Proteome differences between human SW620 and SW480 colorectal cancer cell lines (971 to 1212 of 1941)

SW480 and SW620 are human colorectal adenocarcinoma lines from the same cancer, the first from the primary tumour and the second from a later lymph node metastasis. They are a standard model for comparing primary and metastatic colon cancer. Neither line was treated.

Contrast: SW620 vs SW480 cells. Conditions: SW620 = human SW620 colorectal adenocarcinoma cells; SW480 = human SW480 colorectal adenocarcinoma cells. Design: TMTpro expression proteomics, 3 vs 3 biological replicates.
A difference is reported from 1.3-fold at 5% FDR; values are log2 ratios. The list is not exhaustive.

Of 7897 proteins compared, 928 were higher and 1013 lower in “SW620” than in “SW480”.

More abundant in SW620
Adenylate kinase 2, mitochondrial (AK2) [P54819]: +0.6; Transcription factor E2F4 (E2F4) [Q16254]: +0.6; Perilipin-2 (PLIN2) [Q99541]: +0.6; DDRGK domain-containing protein 1 (DDRGK1) [Q96HY6]: +0.6; Desmocollin-2 (DSC2) [Q02487]: +0.6; Tyrosine-protein kinase Fyn (FYN) [P06241]: +0.6; Coronin-7 (CORO7) [P57737]: +0.6; Rho guanine nucleotide exchange factor 2 (ARHGEF2) [Q92974]: +0.6; CUB domain-containing protein 1 (CDCP1) [Q9H5V8]: +0.6; Methylmalonyl-CoA mutase, mitochondrial (MMUT) [P22033]: +0.6.
Large ribosomal subunit protein uL11m (MRPL11) [Q9Y3B7]: +0.6; Proteasome activator complex subunit 2 (PSME2) [Q9UL46]: +0.6; Carnitine O-acetyltransferase (CRAT) [P43155]: +0.6; Protein MTSS 2 (MTSS2) [Q765P7]: +0.6; Breast cancer anti-estrogen resistance protein 1 (BCAR1) [P56945]: +0.6; Interleukin-18 (IL18) [Q14116]: +0.6; Methylmalonate-semialdehyde/malonate-semialdehyde dehydrogenase [acylating], mitochondrial (ALDH6A1) [Q02252]: +0.6; Protein SCO1 homolog, mitochondrial (SCO1) [O75880]: +0.6; ATP-dependent RNA helicase DDX50 (DDX50) [Q9BQ39]: +0.6; Ganglioside-induced differentiation-associated protein 1 (GDAP1) [Q8TB36]: +0.6.
Polyisoprenoid diphosphate/phosphate phosphohydrolase PLPP6 (PLPP6) [Q8IY26]: +0.6; Inositol polyphosphate 1-phosphatase (INPP1) [P49441]: +0.6; Ladinin-1 (LAD1) [O00515]: +0.6; Cell division cycle and apoptosis regulator protein 1 (CCAR1) [Q8IX12]: +0.6; LINE-1 retrotransposable element ORF1 protein (L1RE1) [Q9UN81]: +0.5; Uncharacterized protein C2orf72 (C2orf72) [A6NCS6]: +0.5; Chloride intracellular channel protein 1 (CLIC1) [O00299]: +0.5; Protein mono-ADP-ribosyltransferase PARP14 (PARP14) [Q460N5]: +0.5; NADH dehydrogenase [ubiquinone] iron-sulfur protein 4, mitochondrial (NDUFS4) [O43181]: +0.5; Nipped-B-like protein (NIPBL) [Q6KC79]: +0.5.
FAST kinase domain-containing protein 5, mitochondrial (FASTKD5) [Q7L8L6]: +0.5; Thioredoxin-dependent peroxide reductase, mitochondrial (PRDX3) [P30048]: +0.5; Ethylmalonyl-CoA decarboxylase (ECHDC1) [Q9NTX5]: +0.5; NADH dehydrogenase [ubiquinone] flavoprotein 1, mitochondrial (NDUFV1) [P49821]: +0.5; Ezrin (EZR) [P15311]: +0.5; Intermembrane lipid transfer protein VPS13D (VPS13D) [Q5THJ4]: +0.5; Calcium/calmodulin-dependent protein kinase type II subunit delta (CAMK2D) [Q13557]: +0.5; Short-chain dehydrogenase/reductase 3 (DHRS3) [O75911]: +0.5; Nucleoredoxin (NXN) [Q6DKJ4]: +0.5; RNA-binding protein NOB1 (NOB1) [Q9ULX3]: +0.5.
Large ribosomal subunit protein mL62 (MRPL58) [Q14197]: +0.5; Protein S100-A6 (S100A6) [P06703]: +0.5; Programmed cell death protein 4 (PDCD4) [Q53EL6]: +0.5; Triokinase/FMN cyclase (TKFC) [Q3LXA3]: +0.5; Monocarboxylate transporter 1 (SLC16A1) [P53985]: +0.5; Xaa-Pro aminopeptidase 1 (XPNPEP1) [Q9NQW7]: +0.5; NADH dehydrogenase [ubiquinone] 1 alpha subcomplex subunit 12 (NDUFA12) [Q9UI09]: +0.5; Linker for activation of T-cells family member 2 (LAT2) [Q9GZY6]: +0.5; ETS-related transcription factor Elf-4 (ELF4) [Q99607]: +0.5; Stonin-2 (STON2) [Q8WXE9]: +0.5.
Electron transfer flavoprotein-ubiquinone oxidoreductase, mitochondrial (ETFDH) [Q16134]: +0.5; Transcription factor SOX-11 (SOX11) [P35716]: +0.5; Medium-chain specific acyl-CoA dehydrogenase, mitochondrial (ACADM) [P11310]: +0.5; DnaJ homolog subfamily C member 9 (DNAJC9) [Q8WXX5]: +0.5; Transcriptional repressor CTCF (CTCF) [P49711]: +0.5; Glutamine synthetase (GLUL) [P15104]: +0.5; Aspartyl/asparaginyl beta-hydroxylase (ASPH) [Q12797]: +0.5; Vinculin (VCL) [P18206]: +0.5; Phosphatidylinositol 3-kinase regulatory subunit alpha (PIK3R1) [P27986]: +0.5; Zinc finger protein 706 (ZNF706) [Q9Y5V0]: +0.5.
AP-1 complex subunit gamma-1 (AP1G1) [O43747]: +0.5; Cytochrome c oxidase subunit 6C (COX6C) [P09669]: +0.5; Growth hormone-inducible transmembrane protein (GHITM) [Q9H3K2]: +0.5; Histone H2A type 1-C (H2AC6) [Q93077]: +0.5; PAX-interacting protein 1 (PAXIP1) [Q6ZW49]: +0.5; Zinc finger protein 292 (ZNF292) [O60281]: +0.5; Catalase (CAT) [P04040]: +0.5; E3 ubiquitin-protein ligase TRIM65 (TRIM65) [Q6PJ69]: +0.5; Aminoacylase-1 (ACY1) [Q03154]: +0.5; Transport and Golgi organization protein 6 homolog (TANGO6) [Q9C0B7]: +0.5.
Cap-specific mRNA (nucleoside-2'-O-)-methyltransferase 2 (CMTR2) [Q8IYT2]: +0.5; Monofunctional C1-tetrahydrofolate synthase, mitochondrial (MTHFD1L) [Q6UB35]: +0.5; Adiponectin receptor protein 2 (ADIPOR2) [Q86V24]: +0.5; Kinesin-like protein KIF16B (KIF16B) [Q96L93]: +0.5; Monoacylglycerol lipase ABHD6 (ABHD6) [Q9BV23]: +0.5; Protein disulfide-isomerase A4 (PDIA4) [P13667]: +0.5; Complement component 1 Q subcomponent-binding protein, mitochondrial (C1QBP) [Q07021]: +0.5; tRNA-specific adenosine deaminase 2 (ADAT2) [Q7Z6V5]: +0.5; CCR4-NOT transcription complex subunit 6-like (CNOT6L) [Q96LI5]: +0.5; 2-oxoisovalerate dehydrogenase subunit beta, mitochondrial (BCKDHB) [P21953]: +0.5.
Translational activator of cytochrome c oxidase 1 (TACO1) [Q9BSH4]: +0.5; Heterogeneous nuclear ribonucleoprotein A1 (HNRNPA1) [P09651]: +0.5; Inactive tyrosine-protein kinase PEAK1 (PEAK1) [Q9H792]: +0.5; DDB1- and CUL4-associated factor 16 (DCAF16) [Q9NXF7]: +0.5; Ras and Rab interactor 1 (RIN1) [Q13671]: +0.5; Sodium bicarbonate cotransporter 3 (SLC4A7) [Q9Y6M7]: +0.5; DnaJ homolog subfamily C member 17 (DNAJC17) [Q9NVM6]: +0.5; Tribbles homolog 3 (TRIB3) [Q96RU7]: +0.5; NADH dehydrogenase [ubiquinone] 1 alpha subcomplex subunit 11 (NDUFA11) [Q86Y39]: +0.5; Corrinoid adenosyltransferase MMAB (MMAB) [Q96EY8]: +0.5.
Aminomethyltransferase, mitochondrial (AMT) [P48728]: +0.5; Thioredoxin reductase 2, mitochondrial (TXNRD2) [Q9NNW7]: +0.5; Cystathionine beta-synthase (CBS) [P35520]: +0.5; RNA-binding protein 26 (RBM26) [Q5T8P6]: +0.5; Acylglycerol kinase, mitochondrial (AGK) [Q53H12]: +0.5; SWI/SNF-related matrix-associated actin-dependent regulator of chromatin subfamily A member 2 (SMARCA2) [P51531]: +0.5; Target of Myb1 membrane trafficking protein (TOM1) [O60784]: +0.5; Integrator complex subunit 3 (INTS3) [Q68E01]: +0.5; Zinc finger CCHC domain-containing protein 7 (ZCCHC7) [Q8N3Z6]: +0.5; Guanine nucleotide-binding protein G(I)/G(S)/G(O) subunit gamma-12 (GNG12) [Q9UBI6]: +0.5.
Zinc finger CCHC domain-containing protein 9 (ZCCHC9) [Q8N567]: +0.5; Acyl-CoA-binding domain-containing protein 5 (ACBD5) [Q5T8D3]: +0.5; DNA dC->dU-editing enzyme APOBEC-3F (APOBEC3F) [Q8IUX4]: +0.5; Polypyrimidine tract-binding protein 1 (PTBP1) [P26599]: +0.5; Pyruvate carboxylase, mitochondrial (PC) [P11498]: +0.5; Kazrin (KAZN) [Q674X7]: +0.5; Disintegrin and metalloproteinase domain-containing protein 10 (ADAM10) [O14672]: +0.5; Complement C3 (C3) [P01024]: +0.5; Tafazzin (TAFAZZIN) [Q16635]: +0.5; Galectin-9 (LGALS9) [O00182]: +0.5.
Focal adhesion kinase 1 (PTK2) [Q05397]: +0.5; Signaling threshold-regulating transmembrane adapter 1 (SIT1) [Q9Y3P8]: +0.5; Wolframin (WFS1) [O76024]: +0.5; SOSS complex subunit C (INIP) [Q9NRY2]: +0.5; Tetraspanin-3 (TSPAN3) [O60637]: +0.5; KN motif and ankyrin repeat domain-containing protein 2 (KANK2) [Q63ZY3]: +0.5; Phosphatidylinositol 4,5-bisphosphate 3-kinase catalytic subunit beta isoform (PIK3CB) [P42338]: +0.5; HEAT repeat-containing protein 3 (HEATR3) [Q7Z4Q2]: +0.5; Legumain (LGMN) [Q99538]: +0.5; Catechol O-methyltransferase domain-containing protein 1 (COMTD1) [Q86VU5]: +0.5.
NADH dehydrogenase [ubiquinone] 1 beta subcomplex subunit 9 (NDUFB9) [Q9Y6M9]: +0.5.

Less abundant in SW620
BTB/POZ domain-containing protein 1 (BTBD1) [Q9H0C5]: -0.6; Endogenous retroviral envelope protein HEMO (ERVMER34-1) [Q9H9K5]: -0.6; Nardilysin (NRDC) [O43847]: -0.6; Rap1 GTPase-GDP dissociation stimulator 1 (RAP1GDS1) [P52306]: -0.6; COMM domain-containing protein 7 (COMMD7) [Q86VX2]: -0.6; Zinc finger HIT domain-containing protein 3 (ZNHIT3) [Q15649]: -0.6; RAD51-associated protein 1 (RAD51AP1) [Q96B01]: -0.6; Protein DDI1 homolog 2 (DDI2) [Q5TDH0]: -0.6; Kelch repeat and BTB domain-containing protein 6 (KBTBD6) [Q86V97]: -0.6; UDP-N-acetylglucosamine--peptide N-acetylglucosaminyltransferase 110 kDa subunit (OGT) [O15294]: -0.6; Mitofusin-1 (MFN1) [Q8IWA4]: -0.6; Polypeptide N-acetylgalactosaminyltransferase 2 (GALNT2) [Q10471]: -0.6; Dihydroxyacetone phosphate acyltransferase (GNPAT) [O15228]: -0.6.
Protein LTO1 homolog (LTO1) [Q8WV07]: -0.6; D-glucuronyl C5-epimerase (GLCE) [O94923]: -0.6; Metallothionein-3 (MT3) [P25713]: -0.6; Sorting nexin-17 (SNX17) [Q15036]: -0.6; Cell adhesion molecule 1 (CADM1) [Q9BY67]: -0.6; Dedicator of cytokinesis protein 9 (DOCK9) [Q9BZ29]: -0.6; Beta-1,4-galactosyltransferase 7 (B4GALT7) [Q9UBV7]: -0.6; Progranulin (GRN) [P28799]: -0.6; Plasma membrane ascorbate-dependent reductase CYBRD1 (CYBRD1) [Q53TN4]: -0.6; Reduced folate transporter (SLC19A1) [P41440]: -0.6; Thioredoxin domain-containing protein 9 (TXNDC9) [O14530]: -0.6; Sorting nexin-8 (SNX8) [Q9Y5X2]: -0.6; Programmed cell death protein 2 (PDCD2) [Q16342]: -0.6.
Beta-secretase 2 (BACE2) [Q9Y5Z0]: -0.6; Immunity-related GTPase family Q protein (IRGQ) [Q8WZA9]: -0.6; Palmitoyltransferase ZDHHC18 (ZDHHC18) [Q9NUE0]: -0.6; Zinc finger protein castor homolog 1 (CASZ1) [Q86V15]: -0.6; Rhophilin-2 (RHPN2) [Q8IUC4]: -0.6; Uncharacterized protein FAM241A (FAM241A) [Q8N8J7]: -0.6; Proline-rich protein 12 (PRR12) [Q9ULL5]: -0.6; F-box/WD repeat-containing protein 1A (BTRC) [Q9Y297]: -0.6; tRNA-splicing endonuclease subunit Sen34 (TSEN34) [Q9BSV6]: -0.6; AP-2 complex subunit sigma (AP2S1) [P53680]: -0.6; Intraflagellar transport protein 43 homolog (IFT43) [Q96FT9]: -0.6; StAR-related lipid transfer protein 9 (STARD9) [Q9P2P6]: -0.6; Protein FAM3A (FAM3A) [P98173]: -0.6.
Atypical kinase COQ8B, mitochondrial (COQ8B) [Q96D53]: -0.6; Ubiquitin thioesterase OTU1 (YOD1) [Q5VVQ6]: -0.6; Allograft inflammatory factor 1-like (AIF1L) [Q9BQI0]: -0.6; Eukaryotic translation initiation factor 5A-2 (EIF5A2) [Q9GZV4]: -0.6; Ankyrin repeat and IBR domain-containing protein 1 (ANKIB1) [Q9P2G1]: -0.6; Large neutral amino acids transporter small subunit 1 (SLC7A5) [Q01650]: -0.6; Alpha-actinin-2 (ACTN2) [P35609]: -0.6; Ankyrin repeat and SOCS box protein 6 (ASB6) [Q9NWX5]: -0.6; CD320 antigen (CD320) [Q9NPF0]: -0.6; NAD kinase (NADK) [O95544]: -0.6; Basal cell adhesion molecule (BCAM) [P50895]: -0.6; RELT-like protein 1 (RELL1) [Q8IUW5]: -0.6; Serine/threonine-protein kinase Chk2 (CHEK2) [O96017]: -0.6.
Protein HGH1 homolog (HGH1) [Q9BTY7]: -0.6; Solute carrier family 2, facilitated glucose transporter member 1 (SLC2A1) [P11166]: -0.6; Paralemmin-1 (PALM) [O75781]: -0.6; NmrA-like family domain-containing protein 1 (NMRAL1) [Q9HBL8]: -0.6; Amino acid transporter heavy chain SLC3A2 (SLC3A2) [P08195]: -0.6; Phosducin-like protein (PDCL) [Q13371]: -0.6; A-kinase anchor protein 12 (AKAP12) [Q02952]: -0.6; Heat shock 70 kDa protein 4 (HSPA4) [P34932]: -0.6; Annexin A2 (ANXA2) [P07355]: -0.6; Ketohexokinase (KHK) [P50053]: -0.6; Sperm-associated antigen 5 (SPAG5) [Q96R06]: -0.5; Twinfilin-1 (TWF1) [Q12792]: -0.5; Phosphatidylserine decarboxylase proenzyme, mitochondrial (PISD) [Q9UG56]: -0.5.
Platelet-activating factor acetylhydrolase IB subunit alpha1 (PAFAH1B3) [Q15102]: -0.5; Ceroid-lipofuscinosis neuronal protein 6 (CLN6) [Q9NWW5]: -0.5; Receptor expression-enhancing protein 5 (REEP5) [Q00765]: -0.5; Cytoskeleton-associated protein 2-like (CKAP2L) [Q8IYA6]: -0.5; Treslin (TICRR) [Q7Z2Z1]: -0.5; Metal transporter CNNM4 (CNNM4) [Q6P4Q7]: -0.5; Actin-binding LIM protein 1 (ABLIM1) [O14639]: -0.5; Transcription factor Sp6 (SP6) [Q3SY56]: -0.5; UPF0415 protein C7orf25 (C7orf25) [Q9BPX7]: -0.5; Myristoylated alanine-rich C-kinase substrate (MARCKS) [P29966]: -0.5; Autophagy-related protein 9A (ATG9A) [Q7Z3C6]: -0.5; N-alpha-acetyltransferase 10 (NAA10) [P41227]: -0.5; Prostamide/prostaglandin F synthase (PRXL2B) [Q8TBF2]: -0.5.
BTB/POZ domain-containing protein KCTD5 (KCTD5) [Q9NXV2]: -0.5; Ribonuclease H1 (RNASEH1) [O60930]: -0.5; DNA dC->dU-editing enzyme APOBEC-3G (APOBEC3G) [Q9HC16]: -0.5; Cyclin-dependent kinase 4 (CDK4) [P11802]: -0.5; Protein fem-1 homolog A (FEM1A) [Q9BSK4]: -0.5; Cdc42 effector protein 2 (CDC42EP2) [O14613]: -0.5; VIP36-like protein (LMAN2L) [Q9H0V9]: -0.5; Cell adhesion molecule 4 (CADM4) [Q8NFZ8]: -0.5; Retinoblastoma-associated protein (RB1) [P06400]: -0.5; Vesicle-associated membrane protein 3 (VAMP3) [Q15836]: -0.5; Glutaredoxin-1 (GLRX) [P35754]: -0.5; Golgi to ER traffic protein 4 homolog (GET4) [Q7L5D6]: -0.5; Renin receptor (ATP6AP2) [O75787]: -0.5.
Tetratricopeptide repeat protein 1 (TTC1) [Q99614]: -0.5; SH3KBP1-binding protein 1 (SHKBP1) [Q8TBC3]: -0.5; Cyclin-dependent kinase 2-interacting protein (CINP) [Q9BW66]: -0.5; Zinc finger protein 444 (ZNF444) [Q8N0Y2]: -0.5; Protein LSM14 homolog A (LSM14A) [Q8ND56]: -0.5; Transcription intermediary factor 1-beta (TRIM28) [Q13263]: -0.5; Eukaryotic translation initiation factor 4H (EIF4H) [Q15056]: -0.5; Dual specificity mitogen-activated protein kinase kinase 6 (MAP2K6) [P52564]: -0.5; Flt3-interacting zinc finger protein 1 (FIZ1) [Q96SL8]: -0.5; MTOR-associated protein MEAK7 (MEAK7) [Q6P9B6]: -0.5; Ras-related protein R-Ras (RRAS) [P10301]: -0.5; Peroxiredoxin-2 (PRDX2) [P32119]: -0.5; Ubiquitin-conjugating enzyme E2 J2 (UBE2J2) [Q8N2K1]: -0.5.
LIM domain kinase 2 (LIMK2) [P53671]: -0.5; Fragile X messenger ribonucleoprotein 1 (FMR1) [Q06787]: -0.5; Protein FAM210B, mitochondrial (FAM210B) [Q96KR6]: -0.5; Disks large-associated protein 1 (DLGAP1) [O14490]: -0.5; Interferon-induced, double-stranded RNA-activated protein kinase (EIF2AK2) [P19525]: -0.5; Mucosa-associated lymphoid tissue lymphoma translocation protein 1 (MALT1) [Q9UDY8]: -0.5; Branched-chain-amino-acid aminotransferase, mitochondrial (BCAT2) [O15382]: -0.5; Ankyrin repeat and MYND domain-containing protein 2 (ANKMY2) [Q8IV38]: -0.5; Squalene monooxygenase (SQLE) [Q14534]: -0.5; Pleckstrin homology domain-containing family O member 2 (PLEKHO2) [Q8TD55]: -0.5; Glycerol-3-phosphate dehydrogenase 1-like protein (GPD1L) [Q8N335]: -0.5; Protein CIP2A (CIP2A) [Q8TCG1]: -0.5; Gasdermin-A (GSDMA) [Q96QA5]: -0.5.
Protein-tyrosine kinase 6 (PTK6) [Q13882]: -0.5; Vacuolar ATPase assembly protein VMA12 (VMA12) [Q8N511]: -0.5; CDGSH iron-sulfur domain-containing protein 2 (CISD2) [Q8N5K1]: -0.5; Targeting protein for Xklp2 (TPX2) [Q9ULW0]: -0.5.